== Bos taurus LDL receptor related protein associated protein 1 (LRPAP1) ==

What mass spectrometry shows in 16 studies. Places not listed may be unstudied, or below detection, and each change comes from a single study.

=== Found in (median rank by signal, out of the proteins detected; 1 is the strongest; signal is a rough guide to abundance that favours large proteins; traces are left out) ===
- testis: #76 of 4400 (1 study)
- cumulus cells: #210 of 2100 (1 study)
- blastocyst: #430 of 2200 (2 studies, 420 to 440)
- granulosa cells: #610 of 4100 (1 study)
- MDBK cells: #570 of 3100 (1 study)
- MDBK cells (Bos taurus with Caprine alphaherpesvirus 1): #570 of 3100 (1 study)
- corpus luteum: #490 of 1700 (1 study)
- kidney: #960 of 5200 (1 study)
- myoblasts: #1000 of 4800 (1 study)
- arcuate nucleus: #1100 of 4300 (1 study)
- endometrial epithelial cells: #900 of 1700 (1 study)
- rumen epithelium: #1400 of 3000 (1 study)
- embryo: #1200 of 1700 (1 study)
- anterior pituitary: #1800 of 3800 (1 study)
- submandibular gland: #2000 of 3100 (1 study)

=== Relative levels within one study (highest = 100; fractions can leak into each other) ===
- blastocyst 100, 8-12 cell embryo 12, 4-6 cell embryo 11
- endometrium decellularized extracellular matrix 100, ovarian medulla decellularized extracellular matrix 60, ovarian cortex decellularized extracellular matrix 43, oviduct decellularized extracellular matrix 34

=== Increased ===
- corpus luteum of German Fleckvieh dairy cows | estrous cycle day 8-12 vs day 5-7 | 1.8x (n=8)
- pools of 4 in vivo-developed embryos from Holstein donor cows | blastocyst vs 8-12 cell stage | 4.7x (n=4)

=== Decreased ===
- corpus luteum of German Fleckvieh dairy cows | estrous cycle day >18 vs day 13-17 (regression) | 3.3x (n=8)
- corpus luteum of German Fleckvieh dairy cows | pregnancy month >7 vs month 1-2 | 2.2x (n=8)

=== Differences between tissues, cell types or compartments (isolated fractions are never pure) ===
- Bos taurus decellularized extracellular matrix | endometrium vs oviduct | 3x higher (n=10)